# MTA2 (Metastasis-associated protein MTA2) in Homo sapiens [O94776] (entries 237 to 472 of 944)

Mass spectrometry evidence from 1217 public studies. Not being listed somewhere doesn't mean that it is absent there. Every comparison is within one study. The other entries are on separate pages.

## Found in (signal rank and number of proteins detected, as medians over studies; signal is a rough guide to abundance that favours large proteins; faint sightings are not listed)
• GSC456 glioblastoma stem cells | #1000 of 7000 (1 study)
• UM-UC-3 cells | #790 of 4100 (2 studies, 540 to 1000)
• HFF-1 cells (Homo sapiens with Human betaherpesvirus 5) | #870 of 5100 (1 study)
• MelJuSo cells | #880 of 5000 (2 studies, 540 to 1200)
• bone marrow plasma cells | #870 of 4900 (2 studies, 780 to 970)
• tumor pericytes | #930 of 5600 (1 study)
• D283 Med cells | #1200 of 9600 (1 study)
• PC-3 cells | #950 of 5800 (10 studies, middle half 800 to 1200)
• valve interstitial cells | #1100 of 7600 (1 study)
• HFFF-TERT fibroblasts (Homo sapiens with human cytomegalovirus) | #950 of 5800 (1 study)
• medulloblastoma tumor | #1100 of 8300 (1 study)
• RD cells | #1100 of 7700 (2 studies, 870 to 1400)
• EA.hy926 cells | #1100 of 7900 (2 studies, 1000 to 1300)
• intermediate monocytes | #820 of 4100 (1 study)
• UPMD2 cells | #720 of 3200 (1 study)
• BT-474 cells | #980 of 5800 (4 studies, 450 to 1200)
• LX-2 cells | #1100 of 7300 (2 studies, 830 to 1400)
• T cells | #790 of 3700 (7 studies, 630 to 1200)
• HEK293 Flp-In cells | #1200 of 8400 (1 study)
• SW1990 cells | #1100 of 7000 (1 study)
• midbrain organoids | #1000 of 6300 (1 study)
• medulloblastoma | #1100 of 7700 (2 studies, 1100 to 1200)
• SH-SY5Y cells | #1100 of 7300 (14 studies, middle half 920 to 1400)
• HFFF-TERT fibroblasts (Homo sapiens with Human betaherpesvirus 5) | #1100 of 7000 (2 studies)
• HT-29 cells | #1100 of 7100 (6 studies, 460 to 1700)
• NB4 cells | #920 of 4900 (2 studies, 630 to 1200)
• iPSC-derived astrocytes (Homo sapiens with JC polyomavirus) | #1100 of 7600 (1 study)
• LUHMES cells | #900 of 4700 (2 studies, 890 to 920)
• MFM223 and MDA-MB-231 cells | #1100 of 6900 (1 study)
• EGI-1 cells | #1000 of 5800 (1 study)
• A549-hACE2 cells (Homo sapiens with Severe acute respiratory syndrome coronavirus 2) | #1100 of 6700 (1 study)
• IGROV1 cells | #960 of 5200 (1 study)
• Caki-1 cells | #770 of 3400 (1 study)
• OVCAR-3 cells | #1200 of 8700 (2 studies, 660 to 1800)
• naive B cells | #770 of 3300 (2 studies, 640 to 900)
• NCI-H23 cells | #990 of 5400 (2 studies, 940 to 1000)
• OVCAR-8 cells | #1000 of 6000 (3 studies, 880 to 1400)
• SU.86.86 cells | #1200 of 7900 (1 study)
• double-positive cells | #1000 of 5800 (1 study)
• HD-MB03 cells | #900 of 4300 (2 studies, 890 to 900)
• H441 cells | #1200 of 7600 (3 studies, 720 to 1700)
• KM12 cells | #1000 of 5500 (2 studies, 970 to 1100)
• DAOY cells | #1100 of 5900 (2 studies, 820 to 1300)
• HBEC3-KT cells | #940 of 4600 (1 study)
• frontal lobe | #750 of 3000 (1 study)
• BE(2)-C cells | #1000 of 5400 (2 studies, 870 to 1200)
• brain endothelial cells | #1300 of 8500 (1 study)
• A549-hACE2 cells | #1100 of 6700 (1 study)
• 143B cells | #940 of 4500 (1 study)
• U2OS cells | #980 of 4800 (20 studies, middle half 710 to 1200)
• nasal mucosa | #890 of 4000 (1 study)
• A549 cells (Homo sapiens with Simian adenovirus Y25 with Severe acute respiratory syndrome coronavirus 2) | #1100 of 6400 (1 study)
• Ramos cells | #950 of 4500 (5 studies, 800 to 1200)
• ABC-1 cells | #820 of 3300 (1 study)
• OVSAHO cells | #1000 of 5000 (1 study)
• LM3 cells | #1000 of 5300 (1 study)
• NLF cells | #850 of 3600 (1 study)
• H1299 cells | #1200 of 7300 (3 studies, 1000 to 2300)
• U251 cells | #1100 of 5400 (3 studies, 710 to 1400)
• MCF10A cells | #1100 of 5600 (9 studies, middle half 870 to 1400)
• HFFF-TERT fibroblasts (Homo sapiens with Vaccinia virus) | #1200 of 6900 (2 studies, 950 to 1400)
• fibroblasts | #1100 of 5700 (6 studies, 910 to 2000)
• Burkitt lymphoma tumor | #1000 of 4900 (1 study)
• LNCaP cells | #1100 of 6000 (7 studies, 720 to 2200)
• SKOV3-IP1 cells | #1100 of 6300 (1 study)
• CuFi-5 cells | #880 of 3700 (1 study)
• HFFF-TERT fibroblasts | #1200 of 6900 (2 studies, 970 to 1400)
• trophectoderm-like cells | #1300 of 8600 (1 study)
• induced pluripotent stem cells | #1200 of 7200 (19 studies, middle half 1100 to 1600)
• HEL cells | #1100 of 5500 (1 study)
• T24 cells | #970 of 4400 (4 studies, 440 to 1400)
• kidney endothelial cells | #1300 of 8500 (1 study)
• Calu-3 cells | #1300 of 7400 (2 studies, 750 to 1800)
• THP-1 macrophages | #1100 of 5200 (8 studies, middle half 700 to 1500)
• OKF6/TERT1 cells | #950 of 4100 (1 study)
• neurons | #1100 of 5800 (1 study)
• H1792 cells | #800 of 2900 (1 study)
• pelvis bone marrow | #1100 of 5500 (1 study)
• HSC-6 cells | #850 of 3200 (1 study)
• WPMY-1 cells | #830 of 3100 (1 study)
• oral squamous cell carcinoma | #1000 of 4600 (1 study)
• B cells | #800 of 2900 (3 studies, 550 to 980)
• ovarian carcinoma | #1000 of 4400 (1 study)
• Ishikawa cells | #1100 of 5400 (2 studies, 740 to 1500)
• SiHa cells (Homo sapiens with Human papillomavirus type 16) | #940 of 3900 (1 study)
• HEK293T cells (Homo sapiens with Severe acute respiratory syndrome coronavirus 2) | #1100 of 5200 (1 study)
• hESC-derived organoids | #1300 of 7200 (1 study)
• A549 cells (Homo sapiens with Influenza A virus) | #1300 of 7100 (4 studies, 940 to 1900)
• BxPC-3 cells | #880 of 3300 (3 studies, 870 to 1200)
• lung endothelial cells | #1400 of 8500 (1 study)
• Caco-2 cells (Homo sapiens with Severe acute respiratory syndrome coronavirus 2) | #1100 of 5100 (4 studies, 950 to 1300)
• pancreatic stellate cells | #1000 of 4200 (1 study)
• astrocytes (Homo sapiens with Human immunodeficiency virus 1 with Severe acute respiratory syndrome coronavirus 2) | #1100 of 5600 (1 study)
• synovial membrane | #1300 of 7000 (1 study)
• MCF7 cells | #1000 of 4600 (33 studies, middle half 830 to 1300)
• ES-2 cells | #1100 of 4800 (1 study)
• CD8+ T cells | #790 of 2600 (3 studies, 740 to 820)
• U-87 MG cells | #1300 of 7400 (3 studies, 1300 to 1900)
• BT-20 cells | #1200 of 6000 (2 studies, 790 to 1600)
• NCI-H1650 cells | #900 of 3300 (1 study)
• A431 cells | #1200 of 6200 (4 studies, 690 to 1600)
• SK-N-SH cells (Homo sapiens with Severe acute respiratory syndrome coronavirus 2) | #1100 of 4600 (1 study)
• liver sinusoidal endothelial cells | #1300 of 6800 (1 study)
• dermal microvascular endothelial cells | #1300 of 6700 (2 studies, 1100 to 1500)
• AML blasts | #1200 of 5800 (2 studies, 720 to 1700)
• A549 cells (Homo sapiens with Human adenovirus C serotype 5) | #1200 of 5600 (1 study)
• iPSC-derived neurons | #1300 of 6800 (6 studies, 440 to 4000)
• enteroids | #1300 of 6300 (1 study)
• LN-229 cells | #850 of 2900 (1 study)
• pancreatic cancer cells | #1300 of 6300 (3 studies, 740 to 1400)
• ACHN cells | #930 of 3400 (1 study)
• bone marrow | #990 of 3800 (2 studies, 880 to 1100)
• BJ-5ta cells | #1300 of 6400 (1 study)
• iPSC-derived cardiac cells | #1300 of 6800 (1 study)
• DU145 cells | #1300 of 6200 (2 studies, 1100 to 1400)
• 451Lu cells | #1000 of 4000 (1 study)
• breast tumor | #1100 of 4400 (6 studies, 660 to 1800)
• astrocytes | #1000 of 4000 (2 studies, 730 to 1300)
• foreskin fibroblasts | #1100 of 4900 (2 studies, 880 to 1400)
• Expi293F cells | #950 of 3400 (1 study)
• ARPE-19 cells | #1300 of 6600 (2 studies, 860 to 1800)
• HUVEC | #1300 of 6500 (5 studies, 1100 to 1800)
• HEK293A cells | #1100 of 4400 (1 study)
• EBC-1 cells | #1400 of 7100 (1 study)
• AsPC-1 cells | #1000 of 4000 (3 studies, 860 to 1600)
• bone marrow stromal stem cells | #990 of 3700 (1 study)
• ECRF24 cells | #940 of 3300 (1 study)
• differentiated neural progenitor cells | #1300 of 5900 (1 study)
• HCT116 cells | #1200 of 5100 (34 studies, middle half 960 to 1300)
• HaCaT cells | #930 of 3200 (8 studies, middle half 850 to 1200)
• THP-1 cells (Homo sapiens with Mycobacterium marinum) | #910 of 3100 (1 study)
• skin tumor | #1300 of 6500 (1 study)
• SW48 cells | #960 of 3400 (1 study)
• iPSC-derived endothelial cells | #1400 of 6700 (1 study)
• melanoma | #1400 of 7300 (3 studies, 1100 to 1600)
• LPS141 cells | #1400 of 6600 (1 study)
• hCMEC/D3 cells | #1200 of 5500 (2 studies, 920 to 1600)
• colon organoids | #1200 of 5400 (2 studies, 1100 to 1400)
• iPSC-derived microglia | #1400 of 6700 (2 studies, 1200 to 1500)
• epidermis | #830 of 2400 (2 studies, 700 to 960)
• A-498 cells | #1200 of 5300 (2 studies, 1100 to 1400)
• Calu-3 cells (Homo sapiens with Severe acute respiratory syndrome coronavirus 2) | #1500 of 7400 (4 studies, 1000 to 2000)
• neural stem cell spheroids | #870 of 2600 (1 study)
• MNT-1 cells | #1300 of 5800 (2 studies, 1000 to 1500)
• astrocytes (Homo sapiens with Severe acute respiratory syndrome coronavirus 2) | #1300 of 5600 (1 study)
• PeTa cells | #1000 of 3700 (1 study)
• mesangial cells | #1400 of 6800 (1 study)
• SU-DIPGXIII cells | #880 of 2600 (1 study)
• A549 cells | #1400 of 6400 (25 studies, middle half 1100 to 1600)
• HFFF2 cells | #1400 of 6700 (1 study)
• Panc-1 cells | #1400 of 6600 (5 studies, 1200 to 2300)
• HFE cells | #710 of 1700 (1 study)
• pericytes | #1400 of 6500 (1 study)
• tonsil | #1200 of 5000 (1 study)
• cortical organoids | #1200 of 4900 (4 studies, 1100 to 1600)
• C1R cells | #830 of 2200 (1 study)
• brain microvascular endothelial cells | #1200 of 4900 (5 studies, 1000 to 1400)
• NCH82 cells | #900 of 2600 (1 study)
• umbilical cord blood | #830 of 2200 (1 study)
• mammary epithelial and breast cancer cell lines | #1200 of 4300 (1 study)
• chorionic villi | #700 of 1500 (1 study)
• ovarian tumor | #1500 of 7300 (3 studies, 940 to 1800)
• breast | #1500 of 6600 (2 studies, 560 to 2400)
• lung microvascular endothelial cells | #1200 of 4600 (1 study)
• UPMM3 cells | #1000 of 3200 (1 study)
• liver endothelial cells | #1700 of 8400 (1 study)
• IMR-32 cells | #1000 of 3200 (1 study)
• epidermal keratinocytes | #1000 of 3400 (2 studies, 780 to 1300)
• Caki-2 cells | #1000 of 3300 (1 study)
• Huh1 cells | #1400 of 5900 (2 studies, 1100 to 1700)
• MIA PaCa-2 cells | #1300 of 5200 (11 studies, middle half 830 to 1400)
• dermis | #910 of 2500 (2 studies, 830 to 990)
• LNCaP-abl cells | #790 of 1900 (1 study)
• A2780 cells | #1400 of 6100 (4 studies, 1100 to 1800)
• H460 cells | #1300 of 4800 (2 studies, 700 to 1800)
• induced neurons | #1400 of 5900 (5 studies, 940 to 2300)
• iPSC-derived cardiomyocytes | #1400 of 6100 (6 studies, 1300 to 3300)
• N/TERT keratinocytes | #1300 of 4700 (1 study)
• lung adenocarcinoma cells | #1600 of 7100 (2 studies, 600 to 2500)
• SW1463 cells | #1700 of 8600 (1 study)
• HPNE cells | #1300 of 4900 (1 study)
• blood outgrowth endothelial cells | #1700 of 8300 (1 study)
• AGS cells | #1300 of 5300 (3 studies, 1300 to 1700)
• cardiac endothelial cells | #1700 of 8400 (1 study)
• NIH:OVCAR-3 cells | #1300 of 4900 (1 study)
• OE33 cells | #1300 of 4600 (2 studies, 950 to 1600)
• KM12SM cells | #1500 of 6700 (1 study)
• lentoid bodies | #1800 of 8700 (1 study)
• hTERT RPE-1 cells | #1600 of 7100 (3 studies, 1200 to 1600)
• cancer-associated fibroblasts | #1500 of 6700 (2 studies, 1300 to 1800)
• HPAC cells | #1200 of 4300 (2 studies, 920 to 1600)
• pancreas | #1400 of 5400 (4 studies, 1000 to 2500)
• umbilical vein endothelial cells | #1400 of 5400 (5 studies, 1100 to 2800)
• embryo | #660 of 1200 (1 study)
• pluripotent stem cells | #1400 of 5600 (1 study)
• HK-2 cells | #1300 of 4600 (2 studies, 820 to 1800)
• iPSC-derived myoblasts | #1500 of 5700 (1 study)
• 3D bone model | #1100 of 3300 (1 study)
• low-density neutrophils | #1100 of 3200 (1 study)
• HGEK-16 gingival keratinocytes | #1100 of 3100 (1 study)
• cerebral organoids | #1400 of 5400 (9 studies, middle half 960 to 1900)
• RCC4 cells | #1600 of 6300 (1 study)
• CaOV3 cells | #1400 of 5000 (1 study)
• iPSC-derived podocytes | #1200 of 3400 (1 study)
• cholangiocytes | #1700 of 7500 (1 study)
• osteoblasts | #1700 of 7100 (1 study)
• nasal epithelium ALI culture (Homo sapiens with Severe acute respiratory syndrome coronavirus 2) | #1300 of 4300 (1 study)
• chronic lymphocytic leukemia cells | #1200 of 3800 (3 studies, 740 to 1800)
• UPMM2 cells | #1100 of 3000 (1 study)
• Patu-T cells | #1100 of 2800 (1 study)
• aortic endothelial cells | #1600 of 6100 (2 studies, 1400 to 1700)
• A431/CCKBR cells | #1200 of 3500 (1 study)
• A549-ACE2 cells (Homo sapiens with Severe acute respiratory syndrome coronavirus 2) | #1500 of 5700 (3 studies, 1000 to 1800)
• intestine | #1000 of 2600 (1 study)
• T47D cells | #1300 of 4300 (8 studies, middle half 800 to 1700)
• MRC-5 cells | #1400 of 4700 (2 studies, 1100 to 1800)
• kidney tubulointerstitium | #1700 of 6800 (1 study)
• bone marrow leukemic blasts | #960 of 2200 (1 study)
• nasal epithelium ALI culture | #1400 of 4300 (1 study)
• urothelial tumoroids | #1300 of 3800 (1 study)
• endometrial organoids | #670 of 1100 (1 study)
• KURAMOCHI cells | #1500 of 5100 (1 study)
• blood neutrophils | #1300 of 3900 (8 studies, middle half 1100 to 1500)
• H4 neuroglioma cells | #1200 of 3500 (1 study)
• brainstem organoids | #1100 of 3000 (1 study)
• A549-ACE2 cells | #1600 of 5700 (3 studies, 980 to 1600)
• VCaP cells | #1700 of 6300 (2 studies, 1500 to 1900)
• Huh-7 Lunet cells | #1100 of 2700 (1 study)
• MO3.13 cells | #870 of 1700 (3 studies, 460 to 1100)
• OMM2.5 cells | #1200 of 3400 (1 study)
• BEAS-2B cells | #1500 of 5100 (2 studies, 1400 to 1600)
• vertebra | #1600 of 5700 (1 study)
• IMR-90 cells | #1800 of 7500 (1 study)
• JHOC-5 cells | #1800 of 6900 (2 studies, 1700 to 1800)
• monocytes | #1100 of 2900 (4 studies, 840 to 1700)
• A549-ACE2 cells (Homo sapiens with Severe acute respiratory syndrome-related coronavirus) | #1600 of 5700 (1 study)